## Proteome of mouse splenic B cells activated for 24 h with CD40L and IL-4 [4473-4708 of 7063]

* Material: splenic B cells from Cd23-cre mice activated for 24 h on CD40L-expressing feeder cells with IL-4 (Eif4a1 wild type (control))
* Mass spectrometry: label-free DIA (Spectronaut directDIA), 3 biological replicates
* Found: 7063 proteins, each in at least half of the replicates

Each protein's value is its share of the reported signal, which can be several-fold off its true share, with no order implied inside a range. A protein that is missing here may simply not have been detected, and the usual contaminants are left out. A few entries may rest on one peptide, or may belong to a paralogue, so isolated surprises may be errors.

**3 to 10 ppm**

| gene | protein name |
| --- | --- |
| Abcb10 | ATP-binding cassette sub-family B member 10, mitochondrial |
| Abcb8 | Mitochondrial potassium channel ATP-binding subunit |
| Abhd10 | Palmitoyl-protein thioesterase ABHD10, mitochondrial |
| Abhd6 | Monoacylglycerol lipase ABHD6 |
| Acad10 | Acyl-CoA dehydrogenase family member 10 |
| Acd | Adrenocortical dysplasia protein |
| Adissp | Adipose-secreted signaling protein |
| Aida | Axin interactor, dorsalization-associated protein |
| Alb | Albumin |
| Aldh7a1 | Alpha-aminoadipic semialdehyde dehydrogenase |
| Alg3 | Dol-P-Man:Man(5)GlcNAc(2)-PP-Dol alpha-1,3-mannosyltransferase |
| Alg9 | Alpha-1,2-mannosyltransferase ALG9 |
| Amacr | Alpha-methylacyl-CoA racemase |
| Ankrd27 | Ankyrin repeat domain-containing protein 27 |
| Ankzf1 | tRNA endonuclease ANKZF1 |
| Ap3s1 | AP-3 complex subunit sigma-1 |
| Arfip2 | Arfaptin-2 |
| Arg1 | Arginase-1 |
| Arhgap26 | Rho GTPase-activating protein 26 |
| Arih2 | E3 ubiquitin-protein ligase ARIH2 |
| Asb6 | Ankyrin repeat and SOCS box protein 6 |
| Atg5 | Autophagy protein 5 |
| Atp6v0a2 | V-type proton ATPase 116 kDa subunit a 2 |
| Atp6v0c | V-type proton ATPase 16 kDa proteolipid subunit c |
| Batf | Basic leucine zipper transcriptional factor ATF-like |
| Bbx | HMG box transcription factor BBX |
| Bcl7b | B-cell CLL/lymphoma 7 protein family member B |
| Bet1l | BET1-like protein |
| Blm | RecQ-like DNA helicase BLM |
| Bltp3b | Bridge-like lipid transfer protein family member 3B |
| Casp2 | Caspase-2 |
| Cbx4 | E3 SUMO-protein ligase CBX4 |
| Ccnb1 | G2/mitotic-specific cyclin-B1 |
| Ccs | Copper chaperone for superoxide dismutase |
| Cd81 | CD81 antigen |
| Cdyl | Chromodomain Y-like protein |
| Cep41 | Centrosomal protein of 41 kDa |
| Cep57 | Centrosomal protein of 57 kDa |
| Cers5 | Ceramide synthase 5 |
| Cert1 | Ceramide transfer protein |
| Chkb | Choline/ethanolamine kinase |
| Chmp2b | Charged multivesicular body protein 2b |
| Ciao2a | Cytosolic iron-sulfur assembly component 2A |
| Cic | Protein capicua homolog |
| Clcn5 | H(+)/Cl(-) exchange transporter 5 |
| Commd4 | COMM domain-containing protein 4 |
| Commd8 | COMM domain-containing protein 8 |
| Cox15 | Heme A synthase COX15 |
| Cox16 | Cytochrome c oxidase assembly protein COX16 homolog, mitochondrial |
| Cpm | Carboxypeptidase M |
| Cul4a | Cullin-4A |
| Cyb561a3 | Lysosomal membrane ascorbate-dependent ferrireductase CYB561A3 |
| Dctn5 | Dynactin subunit 5 |
| Dennd5b | DENN domain-containing protein 5B |
| Dnajb12 | DnaJ homolog subfamily B member 12 |
| Dnajb4 | DnaJ homolog subfamily B member 4 |
| Dnajc1 | DnaJ homolog subfamily C member 1 |
| Dynlt1 | Dynein light chain Tctex-type 1 |
| Edrf1 | Erythroid differentiation-related factor 1 |
| Ehbp1l1 | EH domain-binding protein 1-like protein 1 |
| Elovl1 | Very long chain fatty acid elongase 1 |
| Elp6 | Elongator complex protein 6 |
| Epc1 | Enhancer of polycomb homolog 1 |
| Ercc6l2 | DNA excision repair protein ERCC-6-like 2 |
| Erlin1 | Erlin-1 |
| Ets1 | Protein C-ets-1 |
| Exog | Nuclease EXOG, mitochondrial |
| F8a1 | 40-kDa huntingtin-associated protein |
| Fam111a | Serine protease FAM111A |
| Fam169b | Protein FAM169B |
| Fam210a | Protein FAM210A |
| Fcsk | L-fucose kinase |
| Fem1b | Protein fem-1 homolog B |
| Fgd3 | FYVE, RhoGEF and PH domain-containing protein 3 |
| Fiz1 | Flt3-interacting zinc finger protein 1 |
| Foxred1 | FAD-dependent oxidoreductase domain-containing protein 1 |
| Fyn | Tyrosine-protein kinase Fyn |
| Galt | Galactose-1-phosphate uridylyltransferase |
| Gbp5 | Guanylate-binding protein 5 |
| Gcat | 2-amino-3-ketobutyrate coenzyme A ligase, mitochondrial |
| Ggps1 | Geranylgeranyl pyrophosphate synthase |
| Glrx | Glutaredoxin-1 |
| Golph3l | Golgi phosphoprotein 3-like |
| Gpbp1 | Vasculin |
| Gramd4 | GRAM domain-containing protein 4 |
| Grpel2 | GrpE protein homolog 2, mitochondrial |
| Gstz1 | Maleylacetoacetate isomerase |
| Gtpbp3 | 5-taurinomethyluridine-[tRNA] synthase subunit GTPB3, mitochondrial |
| Haus3 | HAUS augmin-like complex subunit 3 |
| Haus7 | HAUS augmin-like complex subunit 7 |
| Hdac7 | Histone deacetylase 7 |
| Hikeshi | Protein Hikeshi |
| Hps6 | BLOC-2 complex member HPS6 |
| Hsd17b7 | 3-keto-steroid reductase/17-beta-hydroxysteroid dehydrogenase 7 |
| Hspa13 | Heat shock 70 kDa protein 13 |
| Hycc1 | Hyccin |
| Igkv12-41 | Immunoglobulin kappa chain variable 12-41 |
| Ing3 | Inhibitor of growth protein 3 |
| Inpp1 | Inositol polyphosphate 1-phosphatase |
| Kifbp | KIF-binding protein |
| Klc4 | Kinesin light chain 4 |
| Klf16 | Krueppel-like factor 16 |
| Kmt2d | Histone-lysine N-methyltransferase 2D |
| Kras | GTPase KRas |
| Krtcap2 | Dolichyl-diphosphooligosaccharide--protein glycosyltransferase subunit KCP2 |
| Lims1 | LIM and senescent cell antigen-like-containing domain protein 1 |
| Lrrc20 | Leucine-rich repeat-containing protein 20 |
| Lrrfip2 | Leucine-rich repeat flightless-interacting protein 2 |
| Lrrk1 | Leucine-rich repeat serine/threonine-protein kinase 1 |
| Man1a2 | Mannosyl-oligosaccharide 1,2-alpha-mannosidase IB |
| Maoa | Amine oxidase [flavin-containing] A |
| Map3k20 | Mitogen-activated protein kinase kinase kinase 20 |
| Map4k4 | Mitogen-activated protein kinase kinase kinase kinase 4 |
| Mark3 | MAP/microtubule affinity-regulating kinase 3 |
| Mcm8 | DNA helicase MCM8 |
| Mcu | Calcium uniporter protein, mitochondrial |
| Med19 | Mediator of RNA polymerase II transcription subunit 19 |
| Med25 | Mediator of RNA polymerase II transcription subunit 25 |
| Melk | Maternal embryonic leucine zipper kinase |
| Mllt1 | Btk-PH-domain binding protein |
| Mob1a | MOB kinase activator 1A |
| Mrpl33 | Large ribosomal subunit protein bL33m |
| Mrps14 | Small ribosomal subunit protein uS14m |
| Mrps21 | Small ribosomal subunit protein bS21m |
| Mterf3 | Transcription termination factor 3, mitochondrial |
| Mtg1 | Mitochondrial ribosome-associated GTPase 1 |
| Myl4 | Myosin light chain 4 |
| Nabp2 | SOSS complex subunit B1 |
| Napsa | Napsin-A |
| Ncoa2 | Nuclear receptor coactivator 2 |
| Nfkbie | NF-kappa-B inhibitor epsilon |
| Nkap | NF-kappa-B-activating protein |
| Npc2 | NPC intracellular cholesterol transporter 2 |
| Nudt9 | ADP-ribose pyrophosphatase, mitochondrial |
| Nxn | Nucleoredoxin |
| Obi1 | ORC ubiquitin ligase 1 |
| Ogg1 | N-glycosylase/DNA lyase |
| Opa3 | Optic atrophy 3 protein homolog |
| Oxsm | 3-oxoacyl-[acyl-carrier-protein] synthase, mitochondrial |
| Pan3 | PAN2-PAN3 deadenylation complex subunit Pan3 |
| Parp10 | Protein mono-ADP-ribosyltransferase PARP10 |
| Pars2 | Probable proline--tRNA ligase, mitochondrial |
| Paxip1 | PAX-interacting protein 1 |
| Pc | Pyruvate carboxylase, mitochondrial |
| Pcyox1l | Prenylcysteine oxidase 1-like |
| Pdp1 | [Pyruvate dehydrogenase [acetyl-transferring]]-phosphatase 1, mitochondrial |
| Pdpr | Pyruvate dehydrogenase phosphatase regulatory subunit, mitochondrial |
| Pex3 | Peroxisomal biogenesis factor 3 |
| Phc3 | Polyhomeotic-like protein 3 |
| Pitpnm1 | Membrane-associated phosphatidylinositol transfer protein 1 |
| Plekhg1 | Pleckstrin homology domain-containing, family G (with RhoGef domain) member 1 |
| Pole4 | DNA polymerase epsilon subunit 4 |
| Polr2m | DNA-directed RNA polymerase II subunit GRINL1A |
| Polr3h | DNA-directed RNA polymerase III subunit RPC8 |
| Polrmt | DNA-directed RNA polymerase, mitochondrial |
| Prdm2 | PR domain-containing 2, with ZNF domain |
| Prmt9 | Protein arginine N-methyltransferase 9 |
| Psen2 | Presenilin-2 |
| Psmg4 | Proteasome assembly chaperone 4 |
| Pstpip1 | Proline-serine-threonine phosphatase-interacting protein 1 |
| Ptar1 | Protein prenyltransferase alpha subunit repeat-containing 1 |
| Ptpn18 | Tyrosine-protein phosphatase non-receptor type 18 |
| Q8VE95 | UPF0598 protein C8orf82 homolog |
| Q9CWU4 | UPF0690 protein C1orf52 homolog |
| Rab33b | Ras-related protein Rab-33B |
| Rabif | Guanine nucleotide exchange factor MSS4 |
| Rabl3 | Rab-like protein 3 |
| Rad1 | Cell cycle checkpoint protein RAD1 |
| Rad51ap1 | RAD51-associated protein 1 |
| Rbm15b | Putative RNA-binding protein 15B |
| Rdh13 | Retinol dehydrogenase 13 |
| Reep5 | Receptor expression-enhancing protein 5 |
| Rfk | Riboflavin kinase |
| Rgs19 | Regulator of G-protein signaling 19 |
| Rlim | E3 ubiquitin-protein ligase RLIM |
| Rnf220 | E3 ubiquitin-protein ligase Rnf220 |
| Rps6kb2 | Ribosomal protein S6 kinase beta-2 |
| Rpusd1 | RNA pseudouridylate synthase domain-containing protein 1 |
| Rybp | RING1 and YY1-binding protein |
| Sco1 | Protein SCO1 homolog, mitochondrial |
| Sdhaf2 | Succinate dehydrogenase assembly factor 2, mitochondrial |
| Selenok | Selenoprotein K |
| Sema3f | Semaphorin-3F |
| Setx | Probable helicase senataxin |
| Sharpin | Sharpin |
| Siglec10 | Sialic acid-binding Ig-like lectin 10 |
| Sike1 | Suppressor of IKBKE 1 |
| Sil1 | Nucleotide exchange factor SIL1 |
| Slc25a15 | Mitochondrial ornithine transporter 1 |
| Slc25a24 | Mitochondrial adenyl nucleotide antiporter SLC25A24 |
| Slc25a32 | Solute carrier family 25 member 32 |
| Snupn | Snurportin-1 |
| Soat1 | Sterol O-acyltransferase 1 |
| Stard7 | StAR-related lipid transfer protein 7, mitochondrial |
| Surf1 | Surfeit locus protein 1 |
| Tada1 | Transcriptional adapter 1 |
| Taf9 | Transcription initiation factor TFIID subunit 9 |
| Tatdn1 | Deoxyribonuclease TATDN1 |
| Tbc1d22a | TBC1 domain family member 22A |
| Tbc1d9b | TBC1 domain family member 9B |
| Tbck | TBC domain-containing protein kinase-like protein |
| Tgtp2/Tgtp1 | T-cell-specific guanine nucleotide triphosphate-binding protein 2 |
| Thap11 | THAP domain-containing protein 11 |
| Timm22 | Mitochondrial import inner membrane translocase subunit Tim22 |
| Tmem19 | Transmembrane protein 19 |
| Tmem263 | Transmembrane protein 263 |
| Tmx4 | Thioredoxin-related transmembrane protein 4 |
| Tnfrsf8 | Tumor necrosis factor receptor superfamily member 8 |
| Tnip1 | TNFAIP3-interacting protein 1 |
| Tnrc6b | Trinucleotide repeat-containing gene 6B protein |
| Trafd1 | TRAF-type zinc finger domain-containing protein 1 |
| Trappc9 | Trafficking protein particle complex subunit 9 |
| Ttc7a | Tetratricopeptide repeat protein 7A |
| Ttf1 | Transcription termination factor 1 |
| Ttyh3 | Protein tweety homolog 3 |
| Txlng | Gamma-taxilin |
| Uap1 | UDP-N-acetylhexosamine pyrophosphorylase |
| Ube2g2 | Ubiquitin-conjugating enzyme E2 G2 |
| Ube3b | Ubiquitin-protein ligase E3B |
| Ugdh | UDP-glucose 6-dehydrogenase |
| Uqcr11 | Cytochrome b-c1 complex subunit 10 |
| Usf2 | Upstream stimulatory factor 2 |
| Usp1 | Ubiquitin carboxyl-terminal hydrolase 1 |
| Usp38 | Ubiquitin carboxyl-terminal hydrolase 38 |
| Utp14b | U3 small nucleolar RNA-associated protein 14 homolog B |
| Vps13b | Intermembrane lipid transfer protein VPS13B |
| Vps8 | Vacuolar protein sorting-associated protein 8 homolog |
| Yipf4 | Protein YIPF4 |
| Yipf5 | Protein YIPF5 |
| Zbtb11 | Zinc finger and BTB domain-containing protein 11 |
| Zbtb2 | Zinc finger and BTB domain-containing 2 |
| Zbtb33 | Transcriptional regulator Kaiso |
| Zcchc9 | Zinc finger CCHC domain-containing protein 9 |
| Zfp91 | E3 ubiquitin-protein ligase ZFP91 |
| Znf280c | Zinc finger protein 280C |
| Znf865 | Zinc finger protein 865 |